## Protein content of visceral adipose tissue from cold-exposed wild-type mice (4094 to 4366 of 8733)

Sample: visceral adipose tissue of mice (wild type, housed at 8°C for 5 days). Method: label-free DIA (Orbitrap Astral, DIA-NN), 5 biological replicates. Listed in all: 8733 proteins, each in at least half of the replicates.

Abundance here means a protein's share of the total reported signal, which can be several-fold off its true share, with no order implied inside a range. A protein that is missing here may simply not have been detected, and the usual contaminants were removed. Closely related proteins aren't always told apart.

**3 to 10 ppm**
• Aamdc, Mth938 domain-containing protein
• Aars2, Alanine--tRNA ligase, mitochondrial
• Abcb10, ATP-binding cassette sub-family B member 10, mitochondrial
• Abcc1, Multidrug resistance-associated protein 1
• Abcc3, ATP-binding cassette sub-family C member 3
• Abr, Active breakpoint cluster region-related protein
• Agps, Alkyldihydroxyacetonephosphate synthase, peroxisomal
• Aktip, AKT-interacting protein
• Alas1, 5-aminolevulinate synthase, non-specific, mitochondrial
• Alg1, Chitobiosyldiphosphodolichol beta-mannosyltransferase
• Alox5, Polyunsaturated fatty acid 5-lipoxygenase
• Ankib1, Ankyrin repeat and IBR domain-containing protein 1
• Ankrd40, Ankyrin repeat domain-containing protein 40
• Anxa9, Annexin A9
• Arhgap12, Rho GTPase-activating protein 12
• Arih1, E3 ubiquitin-protein ligase ARIH1
• Arl4a, ADP-ribosylation factor-like protein 4A
• Arnt, Aryl hydrocarbon receptor nuclear translocator
• Atp5pf, ATP synthase peripheral stalk subunit F6, mitochondrial
• Babam1, BRISC and BRCA1-A complex member 1
• Bag1, BAG family molecular chaperone regulator 1
• Baiap2, BAR/IMD domain-containing adapter protein 2
• Banp, Protein BANP
• Bcar1, Breast cancer anti-estrogen resistance protein 1
• Bltp3b, Bridge-like lipid transfer protein family member 3B
• Bmp2k, BMP-2-inducible protein kinase
• Bud13, BUD13 homolog
• C3ar1, C3a anaphylatoxin chemotactic receptor
• Cd248, Endosialin
• Cd37, Leukocyte antigen CD37
• Cd48, CD48 antigen
• Cdc42bpa, Serine/threonine-protein kinase MRCK alpha
• Cdc42bpg, Serine/threonine-protein kinase MRCK gamma
• Cdk17, Cyclin-dependent kinase 17
• Cdk6, Cyclin-dependent kinase 6
• Chchd2, Coiled-coil-helix-coiled-coil-helix domain-containing protein 2
• Ckmt2, Creatine kinase S-type, mitochondrial
• Clec2d, C-type lectin domain family 2 member D
• Cnn1, Calponin-1
• Cog7, Conserved oligomeric Golgi complex subunit 7
• Cops8, COP9 signalosome complex subunit 8
• Crtc3, CREB-regulated transcription coactivator 3
• Ctse, Cathepsin E
• Cyb5r2, NADH-cytochrome b5 reductase 2
• Cybb, NADPH oxidase 2
• Cyp1b1, Cytochrome P450 1B1
• Cyp2s1, Cytochrome P450 2S1
• Cyth4, Cytohesin-4
• Dars2, Aspartate--tRNA ligase, mitochondrial
• Dcaf7, DDB1- and CUL4-associated factor 7
• Dcun1d1, DCN1-like protein 1
• Ddx39a, ATP-dependent RNA helicase DDX39A
• Dnajb1, DnaJ homolog subfamily B member 1
• Dnajc1, DnaJ homolog subfamily C member 1
• Dohh, Deoxyhypusine hydroxylase
• Dph2, 2-(3-amino-3-carboxypropyl)histidine synthase subunit 2
• Dpyd, Dihydropyrimidine dehydrogenase [NADP(+)]
• Dtd1, D-aminoacyl-tRNA deacylase 1
• Dtnbp1, Dysbindin
• Eef1e1, Eukaryotic translation elongation factor 1 epsilon-1
• Elp4, Elongator complex protein 4
• Emc6, ER membrane protein complex subunit 6
• Eml1, Echinoderm microtubule-associated protein-like 1
• Eml4, Echinoderm microtubule-associated protein-like 4
• Eogt, EGF domain-specific O-linked N-acetylglucosamine transferase
• Ephb3, Ephrin type-B receptor 3
• Ercc3, General transcription and DNA repair factor IIH helicase/translocase subunit XPB
• Erg28, Ergosterol biosynthetic protein 28 homolog
• Erlin1, Erlin-1
• Extl3, Exostosin-like 3
• Fabp2, Fatty acid-binding protein, intestinal
• Fam120c, Constitutive coactivator of PPAR-gamma-like protein 2
• Fas, Tumor necrosis factor receptor superfamily member 6
• Fbp2, Fructose-1,6-bisphosphatase isozyme 2
• Fcn1, Ficolin-1
• Fcsk, L-fucose kinase
• Foxk1, Forkhead box protein K1
• Gask1b, Golgi-associated kinase 1B
• Gbp3, Guanylate-binding protein 3
• Gdap2, Ganglioside-induced differentiation-associated protein 2
• Ggh, Gamma-glutamyl hydrolase
• Glt8d1, Glycosyltransferase 8 domain-containing protein 1
• Glyat, Glycine N-acyltransferase
• Gnl1, Guanine nucleotide-binding protein-like 1
• Golim4, Golgi integral membrane protein 4
• Gtpbp1, GTP-binding protein 1
• Gulo, L-gulonolactone oxidase
• Haao, 3-hydroxyanthranilate 3,4-dioxygenase
• Hdhd5, Haloacid dehalogenase-like hydrolase domain-containing 5
• Heatr3, HEAT repeat-containing protein 3
• Heatr5a, HEAT repeat-containing protein 5A
• Hmcn2, Hemicentin-2
• Ifi30, Gamma-interferon-inducible lysosomal thiol reductase
• Ighv3-6, Ig heavy chain V region 3-6
• Igkv5-48, Immunoglobulin kappa variable 5-48
• Impa2, Inositol monophosphatase 2
• Inpp5b, Type II inositol 1,4,5-trisphosphate 5-phosphatase
• Irak4, Interleukin-1 receptor-associated kinase 4
• Ireb2, Iron-responsive element-binding protein 2
• Itpk1, Inositol-tetrakisphosphate 1-kinase
• Kbtbd2, Kelch repeat and BTB domain-containing protein 2
• Kctd10, BTB/POZ domain-containing adapter for CUL3-mediated RhoA degradation protein 3
• Khk, Ketohexokinase
• Kif2a, Kinesin-like protein KIF2A
• Larp7, La-related protein 7
• Lrrc25, Leucine-rich repeat-containing protein 25
• Lrrc8d, Volume-regulated anion channel subunit LRRC8D
• Lsg1, Large subunit GTPase 1 homolog
• Lsm12, Protein LSM12
• Ltf, Lactotransferrin
• Luc7l, Putative RNA-binding protein Luc7-like 1
• Lyrm7, Complex III assembly factor LYRM7
• Magi3, Membrane-associated guanylate kinase, WW and PDZ domain-containing protein 3
• Man1b1, Endoplasmic reticulum mannosyl-oligosaccharide 1,2-alpha-mannosidase
• Map3k6, Mitogen-activated protein kinase kinase kinase 6
• Mapre3, Microtubule-associated protein RP/EB family member 3
• Mark2, Serine/threonine-protein kinase MARK2
• Mbl2, Mannose-binding protein C
• Mcat, Malonyl-CoA-acyl carrier protein transacylase, mitochondrial
• Mcm5, DNA replication licensing factor MCM5
• Mcmbp, Mini-chromosome maintenance complex-binding protein
• Mical1, [F-actin]-monooxygenase MICAL1
• Mkrn2, E3 ubiquitin-protein ligase makorin-2
• Mlst8, Target of rapamycin complex subunit LST8
• Mmp2, 72 kDa type IV collagenase
• Mogat2, 2-acylglycerol O-acyltransferase 2
• Mrpl13, Large ribosomal subunit protein uL13m
• Mrpl19, Large ribosomal subunit protein bL19m
• Mrpl20, Large ribosomal subunit protein bL20m
• Mrpl24, Large ribosomal subunit protein uL24m
• Mrpl27, Large ribosomal subunit protein bL27m
• Mrpl44, Large ribosomal subunit protein mL44
• Mrpl48, Large ribosomal subunit protein mL48
• Mrps17, Small ribosomal subunit protein uS17m
• Mrps24, Small ribosomal subunit protein uS3m
• Mrps28, Small ribosomal subunit protein bS1m
• Mrps31, Small ribosomal subunit protein mS31
• Mrps35, Small ribosomal subunit protein mS35
• Mrps7, Small ribosomal subunit protein uS7m
• Mterf2, Transcription termination factor 2, mitochondrial
• Mtif2, Translation initiation factor IF-2, mitochondrial
• Mtpap, Poly(A) RNA polymerase, mitochondrial
• Mtres1, Mitochondrial transcription rescue factor 1
• Myct1, Myc target protein 1
• Myl1, Myosin light chain 1/3, skeletal muscle isoform
• Ncor2, Nuclear receptor corepressor 2
• Ndufaf4, NADH dehydrogenase [ubiquinone] 1 alpha subcomplex assembly factor 4
• Ndufaf5, Arginine-hydroxylase NDUFAF5, mitochondrial
• Ndufaf7, Protein arginine methyltransferase NDUFAF7, mitochondrial
• Nelfa, Negative elongation factor A
• Neo1, Neogenin
• Neu1, Sialidase-1
• Nfia, Nuclear factor 1 A-type
• Nhsl2, NHS-like protein 2
• Nnat, Neuronatin
• Nop58, Nucleolar protein 58
• Nr3c1, Glucocorticoid receptor
• Nrip2, Nuclear receptor-interacting protein 2
• Nxf1, Nuclear RNA export factor 1
• Osgep, tRNA N6-adenosine threonylcarbamoyltransferase
• Otud4, OTU domain-containing protein 4
• Oxnad1, Oxidoreductase NAD-binding domain-containing protein 1
• Pacs2, Phosphofurin acidic cluster sorting protein 2
• Pafah1b3, Platelet-activating factor acetylhydrolase IB subunit alpha1
• Parp12, Protein mono-ADP-ribosyltransferase PARP12
• Parp4, Protein mono-ADP-ribosyltransferase PARP4
• Pcid2, PCI domain-containing protein 2
• Pdzd8, PDZ domain-containing protein 8
• Pggt1b, Geranylgeranyl transferase type-1 subunit beta
• Pin4, Peptidyl-prolyl cis-trans isomerase NIMA-interacting 4
• Pip4p2, Type 2 phosphatidylinositol 4,5-bisphosphate 4-phosphatase
• Plbd2, Putative phospholipase B-like 2
• Plekhf1, Pleckstrin homology domain-containing family F member 1
• Plrg1, Pleiotropic regulator 1
• Plxna2, Plexin-A2
• Poldip3, Polymerase delta-interacting protein 3
• Ppt2, Lysosomal thioesterase PPT2
• Prkcb, Protein kinase C beta type
• Prkdc, DNA-dependent protein kinase catalytic subunit
• Prkg1, cGMP-dependent protein kinase 1
• Prp4k, Serine/threonine-protein kinase PRP4 homolog
• Prx, Periaxin
• Ptrhd1, Putative peptidyl-tRNA hydrolase PTRHD1
• Qpctl, Glutaminyl-peptide cyclotransferase-like protein
• Rab3il1, Guanine nucleotide exchange factor for Rab-3A
• Rabggtb, Geranylgeranyl transferase type-2 subunit beta
• Ralgapb, Ral GTPase-activating protein subunit beta
• Ranbp10, Ran-binding protein 10
• Ranbp3, Ran-binding protein 3
• Rasa2, Ras GTPase-activating protein 2
• Rbm28, RNA-binding protein 28
• Rbm47, RNA-binding protein 47
• Rdh7, Retinol dehydrogenase 7
• Reep3, Receptor expression-enhancing protein 3
• Ripk3, Receptor-interacting serine/threonine-protein kinase 3
• Ripor1, Rho family-interacting cell polarization regulator 1
• Rnf141, RING finger protein 141
• Rnf2, E3 ubiquitin-protein ligase RING2
• Rngtt, mRNA-capping enzyme
• Rps6ka1, Ribosomal protein S6 kinase alpha-1
• Rusf1, RUS family member 1
• Sash1, SAM and SH3 domain-containing protein 1
• Sema7a, Semaphorin-7A
• Sh3d19, SH3 domain-containing protein 19
• Shc1, SHC-transforming protein 1
• Shtn1, Shootin-1
• Slc25a46, Mitochondrial outer membrane protein SLC25A46
• Slc38a7, Sodium-coupled neutral amino acid transporter 7
• Slc41a3, Solute carrier family 41 member 3
• Slc9a6, Sodium/hydrogen exchanger 6
• Smarce1, SWI/SNF-related matrix-associated actin-dependent regulator of chromatin subfamily E member 1
• Smc4, Structural maintenance of chromosomes protein 4
• Smpd1, Sphingomyelin phosphodiesterase
• Smpdl3b, Acid sphingomyelinase-like phosphodiesterase 3b
• Snapin, SNARE-associated protein Snapin
• Specc1, Cytospin-B
• Sumf2, Inactive C-alpha-formylglycine-generating enzyme 2
• Syne3, Nesprin-3
• Syvn1, E3 ubiquitin-protein ligase synoviolin
• Tapt1, Transmembrane anterior posterior transformation protein 1
• Tbc1d8b, TBC1 domain family member 8B
• TCAIM, T-cell activation inhibitor, mitochondrial
• Tdrkh, Tudor and KH domain-containing protein
• Tfip11, Tuftelin-interacting protein 11
• Tgfbr3, Transforming growth factor beta receptor type 3
• Thbs3, Thrombospondin-3
• Thsd7a, Thrombospondin type-1 domain-containing protein 7A
• Timm10, Mitochondrial import inner membrane translocase subunit Tim10
• Timm17a, Mitochondrial import inner membrane translocase subunit Tim17-A
• Timmdc1, Complex I assembly factor TIMMDC1, mitochondrial
• Tmem126b, Complex I assembly factor TMEM126B, mitochondrial
• Tmem129, E3 ubiquitin-protein ligase TM129
• Tmem165, Putative divalent cation/proton antiporter TMEM165
• Tmem177, Transmembrane protein 177
• Tmem186, Transmembrane protein 186
• Tmem223, Transmembrane protein 223
• Tmem41b, Transmembrane protein 41B
• Tp53bp2, Apoptosis-stimulating of p53 protein 2
• Tpst1, Protein-tyrosine sulfotransferase 1
• Traf5, TNF receptor-associated factor 5
• Trex1, Three-prime repair exonuclease 1
• Trim32, E3 ubiquitin-protein ligase TRIM32
• Trim67, Tripartite motif-containing protein 67
• Trmt6, tRNA (adenine(58)-N(1))-methyltransferase non-catalytic subunit TRM6
• Tspan3, Tetraspanin-3
• Ttc27, Tetratricopeptide repeat protein 27
• Ttyh2, Protein tweety homolog 2
• Tuba1a, Tubulin alpha-1A chain
• Txlna, Alpha-taxilin
• Txndc11, Thioredoxin domain-containing protein 11
• Ubr1, E3 ubiquitin-protein ligase UBR1
• Ubr2, E3 ubiquitin-protein ligase UBR2
• Unc119b, Protein unc-119 homolog B
• Unc13b, Protein unc-13 homolog B
• Usp10, Ubiquitin carboxyl-terminal hydrolase 10
• Usp40, Ubiquitin carboxyl-terminal hydrolase 40
• Vamp7, Vesicle-associated membrane protein 7
• Vcpkmt, Protein N-lysine methyltransferase METTL21D
• Vrk1, Serine/threonine-protein kinase VRK1
• Wdr18, WD repeat-containing protein 18
• Wdr4, tRNA (guanine-N(7)-)-methyltransferase non-catalytic subunit WDR4
• Wdr73, Integrator complex assembly factor WDR73
• Xpo5, Exportin-5
• Xpot, Exportin-T
• Yipf4, Protein YIPF4
• Yipf5, Protein YIPF5
• Zc3h13, Zinc finger CCCH domain-containing protein 13
• Zc3h4, Zinc finger CCCH domain-containing protein 4
• Zeb1, Zinc finger E-box-binding homeobox 1
• Zftraf1, Zinc finger TRAF-type-containing protein 1
• Zw10, Centromere/kinetochore protein zw10 homolog
• Zwint, Outer kinetochore KNL1 complex subunit ZWINT
• Zyg11b, Protein zyg-11 homolog B